Gallus gallus PURG (Uncharacterized protein)

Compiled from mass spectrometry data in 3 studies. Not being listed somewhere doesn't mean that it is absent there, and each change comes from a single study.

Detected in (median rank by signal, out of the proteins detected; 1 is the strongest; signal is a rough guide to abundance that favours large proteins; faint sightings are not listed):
brain	no. 3000 of 6300 (1 study)
chondrogenic micromass culture	no. 3800 of 5900 (1 study)

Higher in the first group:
day 15 vs day 1 of chondrogenic culture, in chondrogenic micromass cultures from chicken embryonic limb bud chondroprogenitor cells: 1.7-fold (n=3)

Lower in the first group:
day 6 vs day 1 of chondrogenic culture, in chondrogenic micromass cultures from chicken embryonic limb bud chondroprogenitor cells: 1.9-fold (n=3)

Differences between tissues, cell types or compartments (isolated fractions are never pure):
migrasomes (collagen) vs cell body, in Gallus gallus embryo cells: 1.6-fold lower (n=3)
migrasomes (trypsin) vs cell body, in Gallus gallus embryo cells: 1.6-fold lower (n=2)